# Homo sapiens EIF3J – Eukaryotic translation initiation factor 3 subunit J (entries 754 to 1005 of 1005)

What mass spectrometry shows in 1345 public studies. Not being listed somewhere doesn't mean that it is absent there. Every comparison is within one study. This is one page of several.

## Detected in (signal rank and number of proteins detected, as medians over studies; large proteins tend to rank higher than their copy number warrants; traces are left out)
colon submucosa/wall  #2100 of 3000 (1 study)
HSMM-C3 cells  #2400 of 4100 (1 study)
SCaBER cells  #2800 of 5400 (1 study)
sperm  #2700 of 5000 (4 studies, 1900 to 2900)
skull bone marrow  #2500 of 4300 (1 study)
hepatocyte-like cells  #2200 of 3300 (1 study)
hepatic progenitor cells  #2300 of 3400 (1 study)
white matter  #2400 of 3600 (3 studies, 680 to 2400)
middle temporal gyrus  #2300 of 3200 (1 study)
right atrial appendage  #2500 of 3900 (1 study)
temporal artery  #2600 of 4200 (1 study)
skin-derived mast cells  #2600 of 4100 (1 study)
vertebra bone marrow  #3200 of 5400 (1 study)
MDA-MB-415 cells  #2800 of 4000 (1 study)
cultured adipocytes  #3500 of 6000 (1 study)
skin tumor  #4100 of 6500 (1 study)
D283 Med cells  #5400 of 9600 (1 study)

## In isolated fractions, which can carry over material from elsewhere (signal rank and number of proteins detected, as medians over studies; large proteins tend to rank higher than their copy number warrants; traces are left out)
T-47D cells, extracellular vesicles  #110 of 690 (1 study)
KU812 cells, RNA-binding proteome  #170 of 1400 (1 study)
HEK293 cells, nucleoplasm  #300 of 4000 (1 study)
U937 cells, culture medium  #250 of 2100 (1 study)
HEK293F cells, sucrose cushion pellet  #250 of 2000 (1 study)
pancreatic cancer cells, culture medium  #230 of 1300 (1 study)
pancreatic cancer stem cells, culture medium  #240 of 1400 (1 study)
lung cancer cell lines, culture medium  #420 of 4100 (1 study)
K562 cells, NP-40-soluble fraction  #480 of 5400 (1 study)
iPSC-derived motor neurons, synaptosomes  #390 of 3300 (1 study)
MEG-01 cells, secretome  #330 of 2300 (1 study)
BEAS-2B cells, cytoplasm  #440 of 3800 (1 study)
colorectal cancer cell lines, culture medium  #460 of 4100 (1 study)
HEK293 cells, culture medium  #360 of 2500 (1 study)
BEAS-2B cells, nucleus  #470 of 3600 (1 study)
pancreatic cancer cell lines, culture medium  #520 of 4100 (1 study)
OE21 cells, culture medium  #280 of 1200 (1 study)
HEK293F cells, cytoplasm  #630 of 5700 (1 study)
fibroblasts, cytosol  #680 of 6100 (1 study)
fibroblasts, cytosol (Homo sapiens with Murine respirovirus)  #670 of 5900 (1 study)
HEK293T cells, gel filtration complex fractions  #350 of 1500 (1 study)
SW480 cells, culture medium  #640 of 5100 (1 study)
iPSC-derived cardiomyocytes, culture medium  #350 of 1500 (1 study)
KM12L4a cells, culture medium  #480 of 2700 (1 study)
LS1034 cells, culture medium  #690 of 5700 (1 study)
iPSC-derived astrocytes, culture medium  #520 of 3100 (1 study)
PANC-1 cells, culture medium  #500 of 2800 (1 study)
blood plasma, depleted of abundant proteins  #460 of 2200 (1 study)
pancreatic ductal adenocarcinoma cells, secretome  #540 of 3100 (1 study)
MIA PaCa-2 cells, culture medium  #500 of 2500 (1 study)
MDA-MB-231 cells, cytosol  #660 of 4200 (1 study)
cancer-associated fibroblasts, culture medium  #660 of 4100 (1 study)
NCI-H2081 cells, culture medium  #400 of 1400 (1 study)
rhabdomyosarcoma cells, membranes  #720 of 4500 (1 study)
ASC52telo cells, extracellular vesicles  #660 of 3700 (1 study)
HEK293F cells, cytosol  #590 of 2900 (1 study)
MIA PaCa-2 cells, membranes  #520 of 2300 (1 study)
apoptotic bodies, extracellular vesicles  #540 of 2200 (1 study)
3D bone model, culture medium  #550 of 2300 (1 study)
HEK293 cells, cytosol  #700 of 3500 (1 study)
HNSCC cell lines, culture medium  #660 of 3000 (1 study)
BLaER1 cells, chromatin  #840 of 4800 (1 study)
stomach, ultrafiltrate below 10 kDa  #500 of 1700 (1 study)
HEK293 cells, soluble fraction  #820 of 4300 (1 study)
IMR-90 cells, soluble fraction  #1100 of 7100 (1 study)
BxPC-3 cells, culture medium  #660 of 2600 (1 study)
fibroblasts, organelles  #1100 of 6700 (1 study)
HUVEC, culture medium  #770 of 3100 (1 study)
fibroblasts, organelles (Homo sapiens with Murine respirovirus)  #1100 of 6700 (1 study)
brain microvascular endothelial cells, extracellular vesicles  #740 of 2900 (1 study)
foreskin fibroblasts, cytoplasm  #1100 of 5900 (1 study)
MDA-MB-231 cells, membranes  #920 of 4300 (1 study)
U2OS cells, mitochondria-enriched membranes  #870 of 3900 (1 study)
umbilical vein endothelial cells, mitochondria (Homo sapiens with Acinetobacter baumannii)  #740 of 2600 (1 study)
liver, microsomes  #910 of 3800 (1 study)
U2OS cells, microtubule-enriched residue  #820 of 2800 (1 study)
SHEP21N cells, membranes  #930 of 3200 (1 study)
HBEC34-KT cells, culture medium  #1200 of 5000 (1 study)
engineered vascular tissue, soluble extract  #1500 of 8100 (1 study)
hippocampus, RIPA buffer extract  #1200 of 4200 (1 study)
Huh7 cells, cytoplasm  #1500 of 5700 (1 study)
fibroblasts, nucleus  #1700 of 6600 (1 study)
fibroblasts, nucleus (Homo sapiens with Murine respirovirus)  #1700 of 6600 (1 study)
HEK293 cells, mitochondria  #1900 of 7000 (2 studies, 1600 to 2100)
A549 cells, early endosomes (Homo sapiens with Influenza A virus)  #2000 of 7400 (1 study)
A549 cells, late endosomes (Homo sapiens with Influenza A virus)  #2100 of 7200 (1 study)

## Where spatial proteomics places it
cytosol  U2OS cells, THP-1 cells

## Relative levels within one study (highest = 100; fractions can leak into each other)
haematopoietic and lymphoid cancer cell lines 100, kidney cancer cell lines 69, large intestine cancer cell lines 65, esophagus cancer cell lines 65, down to urinary tract cancer cells 45
cortical neurons 100, neural progenitor cells 56, induced pluripotent stem cells 43
HT-29 cells 100, RKO cells 57, induced pluripotent stem cells 49
Mono-Mac-6 cells 100, MM6 cells 86, U-937 cells 85, PLB-985 cells 84, down to HL-60 cells 32
A375 cells 100, SK-MEL-1 cells 88, RPMI-7951 cells 84, G-361 cells 69, down to SH-4 cells 49
Jurkat cells 100, NALM-6 cells 84, A3 cells 76, TANOUE cells 62, down to COG-LL-394h cells 21
SU.86.86 cells 100, TT cells 98, COR-L24 cells 51, KYSE-270 cells 44
fractions of trophectoderm stem cells: whole 100, extracellular vesicles 21
HuH-1 cells 100, PLC/PRF/5 cells 84, Hep3B cells 71, PH5CH hepatocytes 67, down to HuH-6 cells 40
K562 cells 100, LPS141 cells 79, Jurkat cells 67, BLM cells 62, down to SK-MEL-2 cells 39
U266 cells extracellular vesicles 100, MM.1S cells extracellular vesicles 39, H929 cells extracellular vesicles 21
Panc 10.05 cells 100, SW1990 cells 81, AsPC-1 cells 70, PANC-1 cells 65, down to HPAC cells 40
HuH-1 cells 100, PLC/PRF/5 cells 83, PH5CM-LTb1 cells 76, PH5CH-LTm cells 75, down to Huh-6 cells 39
PANC-1 cells 100, PANC-1 and stellate cell co-culture 84, pancreatic stellate cells 39
PANC-1 and stellate cell co-culture 100, PANC-1 cells 99, pancreatic stellate cells 39
NIH:OVCAR-3 cells 100, SK-OV-3 cells 83, CaOV3 cells 73, IGROV1 cells 70, down to ES-2 cells 47
reticulocytes 100, bone marrow reticulocytes 37, red blood cells 11
fractions of neural stem cells: cytosol 100, whole 90, nucleus 40
K562 cells 100, MOLM-16 cells 62, NOMO-1 cells 46
MCF10A cells 100, BT-549 cells 68, MDA-MB-231 cells 47
fractions of HEK293T cells: whole 100, microsomes 55, REEP5-positive ER membrane vesicles 12
fractions of HEK293T cells: whole 100, microsomes 53, SEC61b-positive ER membrane vesicles 41
fractions of MDA-MB-231 cells: large extracellular vesicles 100, blebbisomes 13, motile vesicles 9, small extracellular vesicles 8

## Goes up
human A375 melanoma cells; CR-1-31-B (10 nM, 36 h) vs DMSO: 1.5x (n=4)
BRAF-inhibitor-resistant human A375R melanoma cells selected with PLX4032; CR-1-31-B (10 nM, 36 h) vs DMSO: 1.9x (n=4)
ascending colon biopsies from pediatric patients; Crohn's disease affected area vs control: 2.2x (n=32)
ascending colon biopsies from pediatric patients; Crohn's disease affected area vs non-affected area: 1.6x (n=32)
primary B cells isolated from human peripheral blood and cultured; EBV infection (2 days) vs uninfected: 1.4x (n=3)
primary B cells isolated from human peripheral blood and cultured; EBV infection (4 days) vs uninfected: 1.4x (n=3)
human Caco-2 cells; TNFa-mix vs untreated: 1.6x (n=6)
human Calu-3 cells; SARS-CoV-2 infection (24 h) vs mock: 1.5x (n=3)
human cerebral organoids derived from stem cells; day 43 vs day 0 of differentiation: 1.4x (n=4)
primary chronic lymphocytic leukemia B cells from peripheral blood of patients, cultured ex vivo; 48 h after BCR stimulation vs before stimulation: 1.6x (n=6)
primary chronic lymphocytic leukemia B cells from peripheral blood of patients, cultured ex vivo; 96 h after BCR stimulation vs before stimulation: 1.8x (n=6)
cultured human cells; covalent PIN1 inhibitor CL41 vs DMSO: 1.3x (n=2)
cultured human cells; FBL knockdown vs scrambled control, 96 h: 1.4x (n=3)
conditioned medium of human DiFi colorectal cancer cells; 3D bioreactor vs 2D plate culture, exomeres: quantified only in Exomere 3D (n=3)
esophageal epithelial biopsies from adults; eosinophilic esophagitis vs healthy control: 1.6x (n=10)
human HEK293 cells; MRPS31 knockout vs wild type: 1.6x (n=4)
hepatic progenitor cells (day 9 of differentiation) derived from human embryonic stem cells; HNF4A SUMO consensus motif mutant (K365R, D367A) vs wild type, at day 9: 1.5x (n=4)
human HT-29 colorectal adenocarcinoma cells; 25 µM mitragynine (24 h) vs DMSO vehicle: 1.6x (n=5)
secretome (conditioned medium) of human Huh-7 cells; 5 uM alpha-amanitin (24 h) vs DMSO control: 1.3x (n=2)
proliferative early-passage human IMR90 lung fibroblasts; Inflachromene (5 days) vs untreated: 1.5x (n=3)
H9 human embryonic stem cells differentiating into induced neurons by NGN2 induction; day 1 vs day 0 of neuronal differentiation: 2x (n=2)
H9 human embryonic stem cells differentiating into induced neurons by NGN2 induction; day 2 vs day 0 of neuronal differentiation: 1.7x (n=2)
H9 human embryonic stem cells differentiating into induced neurons by NGN2 induction; day 4 vs day 0 of neuronal differentiation: 2.2x (n=2)
H9 human embryonic stem cells differentiating into induced neurons by NGN2 induction; day 6 vs day 0 of neuronal differentiation: 2.5x (n=2); this study has 3 more such comparisons
fresh-frozen tumour tissue from patients with liver or bile duct cancers; hepatocellular carcinoma vs intrahepatic cholangiocarcinoma on normal liver: 2.9x (n=6)
IL-2 expanded human MAIT cells isolated from blood and cultured; stimulation (anti-CD3/CD28, IL-12, IL-18, 18 h) vs IL-2 only: 1.6x (n=4)
serum-free culture medium of human MDA-MB-231 breast cancer cells; palbociclib (7 days) vs DMSO: 1.3x (n=3)
human MDA-MB-231 breast cancer cells; actinomycin D (18 h) vs untreated: 1.5x (n=5)
laser-microdissected cells from formalin-fixed prostate tissue of a patient with signet ring cell carcinoma; signet ring carcinoma cells vs non-cancerous epithelial cells: 1.5x (n=3)
human induced pluripotent stem cell-derived retinal pigment epithelium monolayers; 12 h after enzymatic dissociation vs undissociated monolayer: 1.5x (n=3)
human induced pluripotent stem cell-derived retinal pigment epithelium monolayers; 48 h after enzymatic dissociation vs undissociated monolayer: 1.3x (n=3)
full-thickness skin biopsies from leg wounds of healthy older adults; 2 days after wounding vs 1 day after wounding: 1.4x (n=14)
full-thickness skin biopsies from leg wounds of healthy older adults; 7 days after wounding vs 1 day after wounding: 1.3x (n=14)
human SUM159 breast cancer cells; MZ1-resistant vs parental: 1.6x (n=4)
extracellular vesicles from human U266 multiple myeloma cells vs extracellular vesicles from human MM.1s multiple myeloma cells; U266 EVs vs MM.1s EVs: 2.6x (n=3)
uterine fibroid tissue from women undergoing surgery vs uterine myometrium tissue from women undergoing surgery for uterine fibroids; fibroid vs myometrium: 1.4x (n=39)
human WERI-RB1 retinoblastoma cells; etoposide-resistant WERI-ETOR vs parental WERI-RB1: 1.5x (n=5)

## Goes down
human 22Rv1 prostate cancer cells vs human RWPE-1 benign prostate epithelial cells; 22Rv1 prostate cancer cells vs benign RWPE-1 cells, both in MEM: 1.6x (n=3)
human A549 lung carcinoma cells (lysate); actinomycin D + nutlin-3a vs untreated: 2.3x (n=3)
human bone marrow reticulocytes vs human circulating reticulocytes isolated from peripheral blood; bone marrow (immature) reticulocytes vs circulating reticulocytes: 2.4x (n=4)
10-week cortical organoids differentiated from human induced pluripotent stem cells vs human induced pluripotent stem cells (UCLiOO017-A-1 line); cortical organoids (BrainPhys medium) vs undifferentiated iPSCs: 2.1x (n=3)
cultured human cells; STM METTL3 inhibitor vs DMSO: 1.4x (n=4)
human neocortex-derived neuroepithelial stem cell cultures; 30 days of differentiation vs undifferentiated stem cells: 2.1x (n=3)
human neocortex-derived neuroepithelial stem cell cultures; 60 days of differentiation vs undifferentiated stem cells: 3.9x (n=3)
human neocortex-derived neuroepithelial stem cell cultures; 90 days of differentiation vs undifferentiated stem cells: 1.9x (n=3)
microdissected parenchymal regions of pancreas from pancreatic ductal adenocarcinoma patients; neoplastic parenchyma vs histologically healthy acinar parenchyma: 1.8x (n=9)
human HEK293 Flp-In T-REx cells; ATP5MG-tFT expression vs no fusion protein: 2x (n=4)
human HEK293T cells; POMGNT1 knockout vs wild type: 1.9x (n=5)
human HEK293T cells; TIMMDC1 knockout vs wild type: 1.6x (n=3)
human induced pluripotent stem cells undergoing hepatogenic differentiation; day 12 of hepatogenic differentiation vs day 0 undifferentiated: 2x (n=4)
human induced pluripotent stem cells undergoing hepatogenic differentiation; day 12 of HC3X differentiation vs day 0 undifferentiated: 2x (n=4)
human induced pluripotent stem cells undergoing hepatogenic differentiation; day 20 of HC3X differentiation vs day 0 undifferentiated: 2.9x (n=4)
human IMR-32 neuroblastoma cells stably transduced with shRNA lentivirus; PHLDA1 silencing vs control shRNA: 1.5x (n=5)
induced hepatocytes differentiated from human iPSCs in culture vs human induced pluripotent stem cells; induced hepatocytes vs iPSCs, both control: 1.5x (n=5)
human KOLF2.1J iPSCs differentiated into neurons in culture; day 7 of neuronal differentiation vs undifferentiated iPSCs: 1.5x (n=5)
human KOLF2.1J iPSCs differentiated into neurons in culture; day 14 of neuronal differentiation vs undifferentiated iPSCs: 1.5x (n=5)
human NGN3-inducible iPSC-derived neurons (NGN3m line) differentiated in culture; day 5 vs day 3 of doxycycline-induced NGN3 differentiation: 1.7x (n=3)
human Ff-I01 iPSCs differentiated into hepatocyte-like cells in 2D culture; day 7 of differentiation vs day 0 iPSCs: 2.3x (n=3)
human Ff-I01 iPSCs differentiated into hepatocyte-like cells in 2D culture; day 9 of differentiation vs day 0 iPSCs: 1.4x (n=3)
human Ff-I01 iPSCs differentiated into hepatocyte-like cells in 2D culture; day 11 of differentiation vs day 0 iPSCs: 1.6x (n=3)
human Ff-I01 iPSCs differentiated into hepatocyte-like cells in 2D culture; day 13 of differentiation vs day 0 iPSCs: 1.6x (n=3)
human Ff-I01 iPSCs differentiated into hepatocyte-like cells in 2D culture; day 17 of differentiation vs day 0 iPSCs: 2.4x (n=2)
human K562 chronic myeloid leukemia cells and their imatinib-resistant derivative ImR; imatinib-resistant ImR vs parental K562, both drug-free: 1.7x (n=4)
human LNCaP prostate cancer cells grown as 3D organoids in matrix; bicalutamide-resistant vs parental: 1.6x (n=4)
human LUHMES cells differentiated towards neurons in culture; day 15 of differentiation vs day 0, wild type: 2.2x (n=3)
human MCF10A cells; TGF-β1 (10 days) vs untreated: 1.4x (n=2)
human MDA-MB-231 breast cancer cells; palbociclib (7 days) vs DMSO, in serum-containing medium: 1.5x (n=2)
human MDA-MB-231 breast cancer cells vs human MCF-10A breast epithelial cells; MDA-MB-231 triple-negative breast cancer cells vs non-tumorigenic MCF-10A cells: 2.1x (n=9)
human MDA-MB-231 triple-negative breast cancer cells; radioresistant vs parental (radiosensitive): 1.5x (n=3)
formalin-fixed paraffin-embedded pancreas tissue from people; pancreatoblastoma vs normal: 1.6x (n=9)
formalin-fixed paraffin-embedded pancreas tissue from people; pancreatic ductal adenocarcinoma vs normal: 1.6x (n=9)
human PaTu-8902 pancreatic cancer cells; 5 uM brequinar (24 h) vs DMSO: 1.3x (n=3)
human PaTu-8902 pancreatic cancer cells; 500 nM brequinar (7 days) vs DMSO: 1.3x (n=3)
human erythrocytes isolated from peripheral blood vs human circulating reticulocytes isolated from peripheral blood; erythrocytes vs circulating reticulocytes: 7.8x (n=4)
human ReNcell neural stem cells differentiated into neurons; day 18 vs day 0 of neuronal induction, 3D culture: 1.4x (n=2)
human SH-SY5Y neuroblastoma cells; retinoic acid in 10% FBS for 6 days vs undifferentiated: 1.8x (n=3)

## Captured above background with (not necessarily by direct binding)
affinity purifications from human cells expressing SARS-CoV-2 Nsp1; Nsp1 pull-down vs control pull-down: 28x (n=3)
immunoprecipitates from DSP-crosslinked human HCT116 cells; anti-PDZD8 immunoprecipitation vs no-antibody control: quantified only in PDZD8 IP (n=3)
UV-crosslinked human HCT116 cells, RNA-crosslinked proteins released by targeted RNase H digestion; RNase H digestion of 18S rRNA vs no RNase H: 11x (n=4)
UV-crosslinked human HCT116 cells, RNA-crosslinked proteins released by targeted RNase H digestion; RNase H digestion of full-length 45S rRNA vs no RNase H: quantified only in 45S digested (n=4)
proximity-labelled proteins in human Flp-In T-REx 293 UPF3B knockout cells; TurboID-UPF3B wild type vs TurboID control: quantified only in UPF3B wild type (n=3)
streptavidin pull-downs of biotinylated proteins from human HEK293 cells; APEX2-CFTR WT pull-down vs non-transfected cells: quantified only in APEX2-CFTR WT (n=3)
streptavidin pull-downs of biotinylated proteins from human HEK293 Flp-In cells expressing TurboID-RNF10 vs streptavidin pull-downs of biotinylated proteins from human HEK293 Flp-In cells expressing TurboID-eGFP; TurboID-RNF10 (24 h) pull-down vs TurboID-eGFP (6 h induction) pull-down: 2.4x (n=3)
StrepII pull-downs from human HEK293T cells; StrepII-GIGYF2 pull-down vs mock transfection beads: 2.8x (n=3)
StrepII pull-downs from human HEK293T cells; StrepII-GIGYF2 pull-down with RNase A vs mock transfection beads: 5.2x (n=3)
StrepII pull-downs from human HEK293T cells; StrepII-GIGYF2 pull-down from spliceostatin A-treated cells vs mock transfection beads: 2.4x (n=3)
human 293T cells expressing APEX2 alone or APEX2-tagged ER exit site components; APEX2-SEC13 vs APEX2 alone, in TECPR2 mutant cells: quantified only in MUT SEC13 (n=4)
streptavidin pull-downs of biotinylated proteins from human HEK293T cells; APEX2-HspB2 with equimolar HspB3 vs APEX2-NLS control: 5.7x (n=2)
anti-HA pull-downs from human HEK293T cells transiently expressing HA-tagged proteins; HA-PRRC2B long pull-down vs HA-mCherry control: 190x (n=4)
anti-HA pull-downs from human HEK293T cells transiently expressing HA-tagged proteins; HA-PRRC2B short pull-down vs HA-mCherry control: 78x (n=4)
anti-FLAG pull-downs from human HEK293T cells co-expressing the ISG15 conjugation enzymes E1, E2 and E3; FLAG-GAPDH pull-down vs FLAG-GFP alone, both with conjugation-defective ISG15-AA: quantified only in GAPDH, ISG15-AA (n=3)
His6-tagged bait pull-downs on m-IMAC columns from human MCF-7 cell lysate; His6-Max pull-down vs His6-GFP control pull-down: 3.6x (n=3, technical repeats)
XO44 probe pull-downs from human MV4-11 cells; 1 µM XO44 probe vs no probe (DMSO only): 2.6x (n=2)
StrepTactin pull-downs from in vitro translation reactions in rabbit reticulocyte lysate; TwinStrep-CCT1 pull-down vs mock translation: quantified only in CCT1 bait (n=3)
streptavidin pull-downs from human SH-SY5Y cells stably expressing myc-APEX2-CCNF; APEX2-CCNF biotinylation with biotin-phenol vs without biotin-phenol: quantified only in with biotin-phenol (n=3)
nucleic acid affinity pull-downs from lysates of human THP-1 cells; 5' cap0 dsRNA vs 5' hydroxyl dsRNA: quantified only in dsRNA-CAP0 (n=4)

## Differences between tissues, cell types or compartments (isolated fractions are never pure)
guanidine-HCl extracts of thoracic aortic aneurysm tissue from patients; anion exchange early peak vs protein extract: 20x higher (n=3)
guanidine-HCl extracts of thoracic aortic aneurysm tissue from patients; anion exchange late peak vs early peak: 4.3x lower (n=3)
extracellular vesicles isolated by density gradient from postmortem brain tissue of individuals with Alzheimer's disease; density fraction 8 vs fraction 1: 3.9x lower (n=5)
washed milk fat globules from human breast milk; milk fat globule membrane fraction vs intact milk fat globules: 4.2x lower (n=12)
Homo sapiens CD4+ T cells; nucleus vs cytosol, resting cells: 5.3x lower (n=3)
Homo sapiens CD4+ T cells; membrane/organelle fraction vs cytosol, resting cells: 3.2x lower (n=3)
cortical brain tissue of healthy adult humans; isolated cerebral vessels vs bulk cortical tissue: 2.5x lower (n=4)
Homo sapiens foreskin fibroblasts; nuclear vs cytoplasmic fraction, mock-infected: 3.6x lower (n=3)
Homo sapiens; HCT116 vs HCT15 cells, both with BSA vehicle: 2.4x lower (n=6)
Homo sapiens HEK293F cells; nuclear fraction vs cytoplasmic fraction: 9.1x lower (n=4)
human HEK293T cells expressing cleavable epitope-tagged REEP5; microsomes vs cell lysate: 1.7x lower (n=3)
human HEK293T cells expressing cleavable epitope-tagged SEC61b; microsomes vs cell lysate: 1.9x lower (n=3)
Homo sapiens; HT-29 cells vs iPSCs: 2.1x higher (n=3)
Homo sapiens; HUVECs vs iPSCs: 1.8x higher (n=3)
Homo sapiens; low-density vs normal-density neutrophils, both after surgery: 5.1x higher (n=4)
Homo sapiens; MCF-7 vs HEK293 cells: 1.6x lower (n=3)
human neural stem cells; nucleus vs whole cell input: 2.1x lower (n=4)
human neural stem cells; nucleus vs cytosol: 2.5x lower (n=4)
Homo sapiens; hSYN1::dTomato+ neurons vs SOX2::EGFP+ progenitors at day 60: 1.3x higher (n=3)
Homo sapiens; islets vs exocrine tissue, non-pregnant: 2.2x lower (n=6)
Homo sapiens; stroma vs tumor epithelium: 1.9x lower (n=15)
human SW480 colorectal cancer cells; small membrane-bound remnants vs cell lysate: quantified only in SW480 lysate (n=3)
human SW620 colorectal cancer cells; small membrane-bound remnants vs cell lysate: 2.8x lower (n=3)
Homo sapiens; fibroblast-like synoviocytes vs mesenchymal stromal cells: 2x lower (n=5)
Homo sapiens trophectoderm stem cells; extracellular vesicles vs whole cell lysate: 3.9x lower (n=6)

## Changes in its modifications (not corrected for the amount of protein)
S11 phosphorylation (O75822): human Jurkat T cells; activation for 6 h vs unstimulated: 1.6x lower (n=3)
S11 phosphorylation (O75822): human Jurkat T cells; activation for 18 h vs unstimulated: 1.6x lower (n=3)
S11 phosphorylation (O75822): human OVCAR5 ovarian cancer cells; cisplatin for 24 h vs untreated, V5-CT45 cells: 1.7x lower (n=4)
S11 phosphorylation (O75822): human RPE-1 retinal pigment epithelial cells; DYRK1A(WT)-SFB overexpression vs parental: 1.6x higher (n=4)
S11 phosphorylation (O75822): human RPE-1 retinal pigment epithelial cells; kinase-dead DYRK1A(K188R)-SFB vs wild-type DYRK1A-SFB overexpression: 1.9x lower (n=4)
S11 phosphorylation (O75822): human SW-480 colorectal adenocarcinoma cells; LB-100 (4 µM, 12 h) vs untreated: 1.6x lower (n=4)
S11 phosphorylation (O75822): human SW837 colorectal cancer cells; MRTX1257 (72 h) vs DMSO: 1.9x lower (n=4)
S127 phosphorylation (O75822): human retinal pigment epithelial cells; USP7 inhibitor (4 h) vs untreated: 1.5x higher (n=2)
S127 phosphorylation (O75822): human retinal pigment epithelial cells; okadaic acid vs untreated: 2.7x higher (n=3)
S13 phosphorylation (O75822): human OVCAR5 ovarian cancer cells; cisplatin for 24 h vs untreated, V5-CT45 cells: 2.3x higher (n=4)
S13 phosphorylation (O75822): human RPE1 epithelial cells; DYRK1B-SFB overexpression (doxycycline, 36 h) vs DYRK1B control line: 2.8x higher (n=2)
S20 phosphorylation (O75822): human Jurkat T cells; activation for 18 h vs unstimulated: 1.8x lower (n=3)
S72 phosphorylation (O75822): human BL-2 Burkitt lymphoma cells; 30 min anti-IgM stimulation vs unstimulated, both with DMSO solvent: 3.4x lower (n=2)
T109 phosphorylation (O75822): human 5637 bladder cancer cells; hypoxia and glucose deprivation vs normoxia and glucose-replete: 2.9x higher (n=3)
T109 phosphorylation (O75822): human HCT116 cells; Salmonella infection (30 min) vs uninfected: 2.1x higher (n=3)
T109 phosphorylation (O75822): human HCT116 cells; Salmonella infection (2 h) vs uninfected: 3.6x higher (n=3)
T109 phosphorylation (O75822): human HCT116 cells; Salmonella infection for 2 h vs 30 min: 1.6x higher (n=3)
T109 phosphorylation (O75822): human MM.1S multiple myeloma cells; z-VAD-FMK added to carfilzomib vs carfilzomib alone: 2.2x higher (n=3)
T109 phosphorylation (O75822): human RPE1 epithelial cells; DYRK1B-SFB overexpression (doxycycline, 36 h) vs DYRK1B control line: 1.4x lower (n=2)
T109 phosphorylation (O75822): differentiated human SGBS adipocytes at day 12; 2 µM rosiglitazone vs solvent control: 7.5x higher (n=4)
T109 phosphorylation (O75822): differentiated human SGBS adipocytes at day 12 vs human SGBS preadipocytes; differentiated adipocytes (solvent) vs preadipocytes: 2.7x lower (n=4)
T109 phosphorylation (O75822): human SW-480 colorectal adenocarcinoma cells; LB-100 (4 µM, 12 h) vs untreated: 2.2x higher (n=4)
T109 phosphorylation (O75822): human SW837 colorectal cancer cells; MRTX1257 (72 h) vs DMSO: 1.4x lower (n=4)
T33 phosphorylation (O75822): human PANC-1 pancreatic carcinoma cells; vvDD-IL2 vaccinia virus infection vs mock: 4.1x higher (n=4)